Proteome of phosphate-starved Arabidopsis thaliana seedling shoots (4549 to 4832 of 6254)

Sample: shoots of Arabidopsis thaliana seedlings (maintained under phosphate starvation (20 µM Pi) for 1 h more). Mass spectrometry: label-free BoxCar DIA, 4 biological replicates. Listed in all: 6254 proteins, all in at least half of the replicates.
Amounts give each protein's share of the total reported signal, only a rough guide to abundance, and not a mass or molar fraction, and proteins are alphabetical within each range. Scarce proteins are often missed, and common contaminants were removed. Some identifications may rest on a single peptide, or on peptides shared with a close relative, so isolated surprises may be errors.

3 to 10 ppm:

| gene | accession | description |
| --- | --- | --- |
| A3G2XYLT | Q9LVW3 | Anthocyanidin 3-O-glucoside 2'''-O-xylosyltransferase |
| ABCB20 | Q9M3B9 | ABC transporter B family member 20 |
| ABCC5 | Q7GB25 | ABC transporter C family member 5 |
| ACX1.2 | Q9ZQP2 | Putative peroxisomal acyl-coenzyme A oxidase 1.2 |
| AERO2 | Q7X9I4 | Endoplasmic reticulum oxidoreductin-2 |
| AGD8 | Q8H100 | Probable ADP-ribosylation factor GTPase-activating protein AGD8 |
| AGP30 | P93013 | Non-classical arabinogalactan protein 30 |
| APY1 | Q9SQG2 | Apyrase 1 |
| ASPG2 | Q9LHE3 | Protein ASPARTIC PROTEASE IN GUARD CELL 2 |
| At1g03280 | AT1G03280 | TFIIE-alpha 1 |
| At1g03440 | AT1G03440 | Leucine-rich repeat (LRR) family protein |
| At1g07830 | AT1G07830 | Large ribosomal subunit protein uL29m |
| At1g13130 | AT1G13130 | At1g13130 |
| At1g14210 | AT1G14210 | Uncharacterized protein |
| At1g15480 | Q9XI21 | Pentatricopeptide repeat-containing protein At1g15480, mitochondrial |
| At1g18700 | AT1G18700 | DNAJ heat shock N-terminal domain-containing protein |
| At1g19480 | AT1G19480 | HhH-GPD domain-containing protein |
| At1g32260 | AT1G32260 | Uncharacterized protein |
| At1g36730 | Q9C8F1 | Probable eukaryotic translation initiation factor 5-1 |
| At1g45110 | AT1G45110 | Tetrapyrrole methylase domain-containing protein |
| At1g48970 | AT1G48970 | Translation initiation factor eIF2B subunit delta |
| At1g51560 | AT1G51560 | CREG-like beta-barrel domain-containing protein |
| At1g52330 | AT1G52330 | Expressed protein |
| At1g56110 | AT1G56110 | Nucleolar protein 56 |
| At1g61730 | Q9SYA9 | Probable transcription factor At1g61730 |
| At1g64840 | Q9XIR1 | F-box/kelch-repeat protein At1g64840 |
| At1g67350 | AT1G67350 | At1g67350 |
| At1g74440 | AT1G74440 | ER membrane protein, putative (DUF962) |
| At1g75680 | Q8LCP6 | Endoglucanase 10 |
| AT1G77420.1 | AT1G77420.1 |  |
| At2g02160 | Q9ZUM0 | Zinc finger CCCH domain-containing protein 17 |
| AT2G04280.1 | AT2G04280.1 | At2g04280 |
| At2g16760 | AT2G16760 | Calcium-dependent phosphotriesterase superfamily protein |
| At2g18510 | AT2G18510 | Splicing factor 3B subunit 4 |
| At2g21960 | AT2G21960 | Expressed protein |
| At2g24580 | Q9SJA7 | Probable sarcosine oxidase |
| At2g34300 | Q0WT31 | Probable methyltransferase PMT25 |
| At2g41950 | AT2G41950 | At2g41950/T6D20.26 |
| At2g46260/POB1 | O82343 | BTB/POZ domain-containing protein At2g46260 |
| At3g02650 | P0C896 | Small ribosomal subunit protein mS80 (rPPR6) |
| At3g03060 | AT3G03060 | AAA+ ATPase domain-containing protein |
| At3g03305 | Q0WVZ1 | Putative metallophosphoesterase At3g03305 |
| AT3G05090.1 | AT3G05090.1 |  |
| At3g05100 | AT3G05100 | Methyltransferase type 12 domain-containing protein |
| At3g05180 | Q9MAA1 | GDSL esterase/lipase At3g05180 |
| At3g05900 | AT3G05900 | Uncharacterized protein |
| At3g06530 | Q9C8Z4 | Uncharacterized protein At3g06530 |
| At3g09925 | AT3G09925 | Pollen Ole e 1 allergen and extensin family protein |
| At3g12300 | AT3G12300 | BUG22 |
| AT3G13200.1 | AT3G13200.1 |  |
| At3g15890 | Q9LSC2 | PTI1-like tyrosine-protein kinase At3g15890 |
| At3g16760 | AT3G16760 | At3g16760 |
| At3g19120 | AT3G19120 | AT3g19120/MVI11_3 |
| At3g20940 | AT3G20940 | (thale cress) hypothetical protein |
| At3g23740 | AT3G23740 | Uncharacterized protein |
| At3g27200 | AT3G27200 | At3g27200 |
| At3g28220 | AT3G28220 | AT3g28220/T19D11_3 |
| AT3G28290.1 | AT3G28290.1 |  |
| At3g47010 | AT3G47010 | Glycosyl hydrolase family protein |
| At3g51050 | AT3G51050 | FG-GAP repeat-containing protein |
| At3g58640 | AT3G58640 | non-specific serine/threonine protein kinase |
| AT3G59820.1 | AT3G59820.1 |  |
| At3g60340 | AT3G60340 | Palmitoyl-protein thioesterase 1 |
| At3g62240 | AT3G62240 | Putative zinc-finger protein |
| At3g63000 | Q9LYC2 | NPL4-like protein 1 |
| At4g00750 | Q9ZPH9 | Probable methyltransferase PMT15 |
| At4g02370 | AT4G02370 | AT4g02370 protein |
| At4g16765 | AT4G16765 | 2-oxoglutarate (2OG) and Fe(II)-dependent oxygenase superfamily protein |
| At4g21660 | AT4G21660 | Spliceosome associated protein-like |
| At4g27740 | Q2V3E2 | Protein yippee-like At4g27740 |
| At4g29490 | AT4G29490 | Xaa-Pro dipeptidase |
| AT4G29520.1 | AT4G29520.1 |  |
| At4g30310 | AT4G30310 | FGGY carbohydrate kinase domain-containing protein |
| At4g31460 | AT4G31460 | Large ribosomal subunit protein bL28m |
| At4g32590 | AT4G32590 | 2Fe-2S ferredoxin-type domain-containing protein |
| At4g32930 | AT4G32930 | Uncharacterized protein |
| At4g33110 | AT4G33110 | S-adenosyl-L-methionine-dependent methyltransferases superfamily protein |
| At4g34310 | AT4G34310 | Alpha/beta-Hydrolases superfamily protein |
| At4g36440 | AT4G36440 | G-protein coupled receptor |
| At4g36750 | O23207 | Probable NAD(P)H dehydrogenase (quinone) FQR1-like 2 |
| At4g38760 | AT4G38760 | Uncharacterized protein AT4g38760 |
| At4g39280 | Q9T034 | Phenylalanine--tRNA ligase alpha subunit, cytoplasmic |
| At5g06830 | Q9FG23 | CDK5RAP3 protein homolog |
| At5g07360 | AT5G07360 | Amidase family protein |
| At5g08160 | AT5G08160 | non-specific serine/threonine protein kinase |
| At5g08180 | Q9LEY9 | H/ACA ribonucleoprotein complex subunit 2-like protein |
| At5g11910 | AT5G11910 | Alpha/beta-Hydrolases superfamily protein |
| At5g12190 | Q9FMP4 | Splicing factor 3B subunit 6-like protein |
| At5g13850 | Q6ICZ8 | Nascent polypeptide-associated complex subunit alpha-like protein 3 |
| At5g14150 | AT5G14150 | DUF642 domain-containing protein |
| At5g14600 | AT5G14600 | tRNA (adenine(58)-N(1))-methyltransferase |
| At5g16210 | AT5G16210 | AT5g16210/T21H19_130 |
| AT5G16520.1 | AT5G16520.1 |  |
| At5g18230 | AT5G18230 | Uncharacterized protein At5g18230 |
| At5g18630 | AT5G18630 | Alpha/beta-Hydrolases superfamily protein |
| At5g18970 | AT5G18970 | (thale cress) hypothetical protein |
| At5g19485 | AT5G19485 | Translation initiation factor eIF2B subunit gamma |
| At5g20600 | AT5G20600 | AT5g20600/F7C8_190 |
| AT5G35730.1 | AT5G35730.1 |  |
| At5g38020 | AT5G38020 | At5g38020 |
| At5g41770 | AT5G41770 | Crooked neck protein, putative / cell cycle protein |
| AT5G42660.1 | AT5G42660.1 | AT5g42660/MJB21_3 |
| At5g44320 | AT5G44320 | Eukaryotic translation initiation factor 3 subunit D |
| At5g52580 | AT5G52580 | TBC1 domain family member 15 |
| At5g53310 | AT5G53310 | (thale cress) hypothetical protein |
| At5g57460 | AT5G57460 | AT5G57460 protein |
| At5g58800 | Q9LUX9 | Probable NAD(P)H dehydrogenase (quinone) FQR1-like 3 |
| At5g58950 | AT5G58950 | At5g58950 |
| At5g59730 | AT5G59730 | Exocyst subunit Exo70 family protein |
| At5g63180 | Q93Z25 | Probable pectate lyase 22 |
| At5g64400 | AT5G64400 | (thale cress) hypothetical protein |
| At5g65250 | AT5G65250 | Transmembrane protein |
| ATJ15 | Q9ZSY2 | Chaperone protein dnaJ 15 |
| ATO | Q9FG01 | Splicing factor SF3a60 homolog |
| ATP6-1/ATP6-2 | P93298 | ATP synthase subunit a-1 |
| ATS1 | Q43307 | Glycerol-3-phosphate acyltransferase, chloroplastic |
| B'ALPHA | O04375 | Serine/threonine protein phosphatase 2A 57 kDa regulatory subunit B' alpha isoform |
| BGLU26 | O64883 | Beta-glucosidase 26, peroxisomal |
| BOP1 | F4IH25 | Ribosome biogenesis protein BOP1 homolog |
| BRIX1-2 | Q9C928 | Ribosome biogenesis protein BRX1 homolog 2 |
| CAD4 | P48523 | Cinnamyl alcohol dehydrogenase 4 |
| CALS1 | Q9AUE0 | Callose synthase 1 |
| CALS9 | Q9SFU6 | Callose synthase 9 |
| CAMTA3 | Q8GSA7 | Calmodulin-binding transcription activator 3 |
| CAN2 | F4IH31 | Staphylococcal-like nuclease CAN2 |
| CASP3 | Q9ZQI2 | Casparian strip membrane protein 3 |
| CCZ1A | F4I2S4 | Vacuolar fusion protein CCZ1 homolog A |
| CEP3 | Q9STL5 | KDEL-tailed cysteine endopeptidase CEP3 |
| CHMP1A | Q8LE58 | ESCRT-related protein CHMP1A |
| CHR12 | F4J9M5 | Probable ATP-dependent DNA helicase CHR12 |
| CLS | Q93YW7 | Cardiolipin synthase (CMP-forming) |
| CNX2 | Q39055 | GTP 3',8-cyclase, mitochondrial |
| COBL9 | Q9FJ13 | COBRA-like protein 9 |
| COG5 | Q9C9V9 | Conserved oligomeric Golgi complex subunit 5 |
| COG7 | Q9FGN0 | Conserved oligomeric Golgi complex subunit 7 |
| CPA | Q8VYF5 | N-carbamoylputrescine amidase |
| CPK1 | Q06850 | Calcium-dependent protein kinase 1 |
| CSD1 | P24704 | Superoxide dismutase [Cu-Zn] 1 |
| CSP1 | O65639 | Cold shock protein 1 |
| CUV | F4K2E9 | Pre-mRNA-splicing factor ATP-dependent RNA helicase DEAH7 |
| CWINV3 | Q67XZ3 | Beta-fructofuranosidase, insoluble isoenzyme CWINV3 |
| CXE13 | Q9SMM9 | Probable carboxylesterase 13 |
| CYCLASE2 | Q94JT5 | Cyclase-like protein 2 |
| CYP40 | Q9C566 | Peptidyl-prolyl cis-trans isomerase CYP40 |
| CYP71A16 | Q9FH66 | Cytochrome P450 71A16 |
| CYTB5-D | Q9ZWT2 | Cytochrome B5 isoform D |
| DCP2 | Q8GW31 | mRNA-decapping enzyme subunit 2 |
| DDB1B | O49552 | DNA damage-binding protein 1b |
| DRP1E | Q9FNX5 | Phragmoplastin DRP1E |
| DXS | Q38854 | 1-deoxy-D-xylulose-5-phosphate synthase, chloroplastic |
| ECH | Q8LEK2 | Golgi apparatus membrane protein-like protein ECHIDNA |
| EIF4B1 | Q9LIN5 | Eukaryotic translation initiation factor 4B1 |
| EIF4G | Q76E23 | Eukaryotic translation initiation factor 4G |
| ELP2 | F4I1S7 | Elongator complex protein 2 |
| ERD15 | Q39096 | Protein EARLY RESPONSIVE TO DEHYDRATION 15 |
| EXO70B1 | Q9FGH9 | Exocyst complex component EXO70B1 |
| EXPA16 | Q9M2S9 | Expansin-A16 |
| FIM5 | Q9FKI0 | Fimbrin-5 |
| FLOT1/FLOT2 | Q501E6 | Flotillin-like protein 1 |
| FPP6 | Q9C698 | Filament-like plant protein 6 |
| FUT12 | Q9FX97 | Putative fucosyltransferase-like protein |
| FYPP3 | Q9LHE7 | Phytochrome-associated serine/threonine-protein phosphatase 3 |
| GAUT1 | Q9LE59 | Polygalacturonate 4-alpha-galacturonosyltransferase |
| GAUT13 | Q0WV13 | Probable galacturonosyltransferase 13 |
| GAUT9 | Q9FWA4 | Probable galacturonosyltransferase 9 |
| GFAT1 | Q9LIP9 | Glutamine--fructose-6-phosphate aminotransferase [isomerizing] 1 |
| GFS12 | F4JY12 | Protein GFS12 |
| GNAT8 | Q9ZV06 | GCN5-related N-acetyltransferase 8 |
| GRIP | Q8S2T0 | Protein GRIP |
| GSTF4 | Q84TK0 | Glutathione S-transferase F4 |
| GTS1 | Q944S2 | WD repeat-containing protein GTS1 |
| GULLO5 | O81030 | L-gulonolactone oxidase 5 |
| HCS1 | Q9SL92 | Biotin--protein ligase 1, chloroplastic |
| HDA6 | Q9FML2 | Histone deacetylase 6 |
| HIPP39 | O03982 | Heavy metal-associated isoprenylated plant protein 39 |
| HMGB4 | Q42344 | High mobility group B protein 4 |
| HSP70-2 | P22954 | Heat shock 70 kDa protein 2 |
| INVE | Q9FK88 | Alkaline/neutral invertase E, chloroplastic |
| IPK | Q8H1F7 | Isopentenyl phosphate kinase |
| IPUT1 | Q8GWB7 | Inositol phosphorylceramide glucuronosyltransferase 1 |
| ISU1 | O49627 | Iron-sulfur cluster assembly protein 1 |
| ITPK1 | Q9SBA5 | Inositol-tetrakisphosphate 1-kinase 1 |
| IVD | Q9SWG0 | Isovaleryl-CoA dehydrogenase, mitochondrial |
| KOR2 | O04478 | Endoglucanase 7 |
| KTI1 | Q39091 | Kunitz trypsin inhibitor 1 |
| LCAT3 | Q93V61 | Phospholipase A(1) LCAT3 |
| LIP2 | Q9SXP7 | Octanoyltransferase LIP2, mitochondrial |
| LRK10L-1.4 | F4HQ17 | LEAF RUST 10 DISEASE-RESISTANCE LOCUS RECEPTOR-LIKE PROTEIN KINASE-like 1.4 |
| LRX5 | Q9SN46 | Leucine-rich repeat extensin-like protein 5 |
| LSH10 | Q9S7R3 | Protein LIGHT-DEPENDENT SHORT HYPOCOTYLS 10 |
| MCTP6 | Q9SKA3 | Multiple C2 domain and transmembrane region protein 6 |
| MED13 | F4I096 | Mediator of RNA polymerase II transcription subunit 13 |
| MED16 | F4JGZ1 | Mediator of RNA polymerase II transcription subunit 16 |
| MFDX1 | Q9M0V0 | Adrenodoxin-like protein 1, mitochondrial |
| MSBP2 | Q9M2Z4 | Membrane steroid-binding protein 2 |
| MT-CYB | P42792 | Cytochrome b |
| NADKC | Q0WUY1 | Calmodulin calcium-dependent NAD kinase |
| NAP1 | Q5S2C4 | Protein NAP1 |
| ndhM | Q2V2S7 | NAD(P)H-quinone oxidoreductase subunit M, chloroplastic |
| NFYC9/NFYC3 | Q8L4B2 | Nuclear transcription factor Y subunit C-9 |
| NIFS1 | O49543 | Cysteine desulfurase, mitochondrial |
| NUP133 | F4IGA5 | Nuclear pore complex protein NUP133 |
| NUP50A | Q9C829 | Nuclear pore complex protein NUP50A |
| NUP93A | O22224 | Nuclear pore complex protein NUP93A |
| OFUT30 | Q1JPM5 | O-fucosyltransferase 30 |
| OMA1 | Q9FLI5 | Mitochondrial metalloendopeptidase OMA1 |
| P4H3 | Q9LN20 | Probable prolyl 4-hydroxylase 3 |
| P58IPK | Q9LYW9 | DnaJ protein P58IPK homolog |
| P67 | Q8GWE0 | Pentatricopeptide repeat-containing protein At4g16390, chloroplastic |
| PAL3 | P45725 | Phenylalanine ammonia-lyase 3 |
| PANK1 | O80765 | Pantothenate kinase 1 |
| PAO2 | Q9SKX5 | Polyamine oxidase 2 |
| PDX12 | Q9ZNR6 | Pyridoxal 5'-phosphate synthase-like subunit PDX1.2 |
| PER51 | Q9SZE7 | Peroxidase 51 |
| PEX11A | Q9FZF1 | Peroxisomal membrane protein 11A |
| PEX11B | Q9STY0 | Peroxisomal membrane protein 11B |
| PGR5 | Q9SL05 | Protein PROTON GRADIENT REGULATION 5, chloroplastic |
| PIP2-3 | P30302 | Aquaporin PIP2-3 |
| PIR | Q5S2C3 | Protein PIR |
| PNP2 | Q9S7G6 | Polyribonucleotide nucleotidyltransferase 2, mitochondrial |
| POQ | Q9LF06 | Protein PAL OF QUIRKY |
| PPD2 | Q8VY52 | PsbP domain-containing protein 2, chloroplastic |
| PRA1F4 | Q9LIC7 | PRA1 family protein F4 |
| PRP40A | B6EUA9 | Pre-mRNA-processing protein 40A |
| PRT6 | F4KCC2 | E3 ubiquitin-protein ligase PRT6 |
| PYRD | P32746 | Dihydroorotate dehydrogenase (quinone), mitochondrial |
| RABF1 | Q9CB01 | Ras-related protein RABF1 |
| RAPTOR1 | Q93YQ1 | Regulatory-associated protein of TOR 1 |
| RD19C | Q9SUL1 | Probable cysteine protease RD19C |
| RGLG1 | Q9SS90 | E3 ubiquitin-protein ligase RGLG1 |
| RH28 | Q9ZRZ8 | DEAD-box ATP-dependent RNA helicase 28 |
| RH32 | Q9FFT9 | DEAD-box ATP-dependent RNA helicase 32 |
| RH35 | Q9LU46 | DEAD-box ATP-dependent RNA helicase 35 |
| RH52 | Q9M2F9 | DEAD-box ATP-dependent RNA helicase 52 |
| RH8 | Q8RXK6 | DEAD-box ATP-dependent RNA helicase 8 |
| RHON1 | Q94K75 | Rho-N domain-containing protein 1, chloroplastic |
| RIBA3 | Q9FN89 | Monofunctional riboflavin biosynthesis protein RIBA 3, chloroplastic |
| RICE2 | Q9FNG3 | Protein RISC-INTERACTING CLEARING 3'-5' EXORIBONUCLEASE 2 |
| RLP4 | F4HWL3 | Receptor-like protein 4 |
| RLP51 | Q9SN38 | Receptor-like protein 51 |
| RNC1 | Q9SZV0 | Ribonuclease III domain-containing protein RNC1, chloroplastic |
| RPL29 | Q9FJP3 | Large ribosomal subunit protein uL29c |
| RPL3B | Q9LRN8 | Large ribosomal subunit protein uL3m |
| rps5 | P93014 | Small ribosomal subunit protein uS5c |
| RRC1 | Q9C5J3 | Protein RRC1 |
| RS41 | P92966 | Serine/arginine-rich splicing factor RS41 |
| SBT1.2 | O64495 | Subtilisin-like protease SBT1.2 |
| SCL30 | Q8L3X8 | Serine/arginine-rich SC35-like splicing factor SCL30 |
| SCPL27 | Q9SFB5 | Serine carboxypeptidase-like 27 |
| SCPL28 | Q8S8K6 | Serine carboxypeptidase-like 28 |
| SCPL9 | O64811 | Serine carboxypeptidase-like 9 |
| SCYL2B | Q9C9H8 | SCY1-like protein 2 B |
| SDH2-2 | Q8LB02 | Succinate dehydrogenase [ubiquinone] iron-sulfur subunit 2, mitochondrial |
| SEC15A | Q9LXX6 | Exocyst complex component SEC15A |
| SKIP | O80653 | SNW/SKI-interacting protein |
| SOT12 | P52839 | Cytosolic sulfotransferase 12 |
| SPL1/SPL12 | Q9SMX9 | Squamosa promoter-binding-like protein 1 |
| SPT16 | O82491 | FACT complex subunit SPT16 |
| SR45 | Q9SEE9 | Serine/arginine-rich splicing factor SR45 |
| SS2 | Q9MAC8 | Starch synthase 2, chloroplastic/amyloplastic |
| STT3A | Q93ZY3 | Dolichyl-diphosphooligosaccharide--protein glycosyltransferase subunit STT3A |
| SUMO1 | P55852 | Small ubiquitin-related modifier 1 |
| SURF1 | Q9SE51 | Surfeit locus protein 1 |
| SWEET11 | Q9SMM5 | Bidirectional sugar transporter SWEET11 |
| SYP122 | Q9SVC2 | Syntaxin-122 |
| TBL40 | Q67XC4 | Protein trichome birefringence-like 40 |
| TFCD | Q8L5R3 | Tubulin-folding cofactor D |
| TMK4 | Q9LK43 | Receptor-like kinase TMK4 |
| TOL9 | Q8L860 | TOM1-like protein 9 |
| TTM3 | Q9SIY3 | Triphosphate tunnel metalloenzyme 3 |
| UCRQ-1/UCRQ-2 | Q9SG91 | Cytochrome b-c1 complex subunit 8-1, mitochondrial |
| UGT92A1 | Q9LXV0 | UDP-glycosyltransferase 92A1 |
| UPF2 | F4IUX6 | Regulator of nonsense transcripts UPF2 |
| UPF3 | Q9FVW4 | Regulator of nonsense transcripts UPF3 |
| VHA-B2 | Q9SZN1 | V-type proton ATPase subunit B2 |
| VHA-d2 | Q9LHA4 | V-type proton ATPase subunit d2 |
| VHA-G2 | O82629 | V-type proton ATPase subunit G2 |
| VPS34 | P42339 | Phosphatidylinositol 3-kinase VPS34 |
| VPS45 | O49048 | Vacuolar protein sorting-associated protein 45 homolog |
| VSR4 | Q56ZQ3 | Vacuolar-sorting receptor 4 |
| WAT1 | Q94AP3 | Protein WALLS ARE THIN 1 |
| WEB1 | O48724 | Protein WEAK CHLOROPLAST MOVEMENT UNDER BLUE LIGHT 1 |
| WHY2 | Q8VYF7 | Single-stranded DNA-binding protein WHY2, mitochondrial |
| WIN2 | Q8RXV3 | Probable protein phosphatase 2C 59 |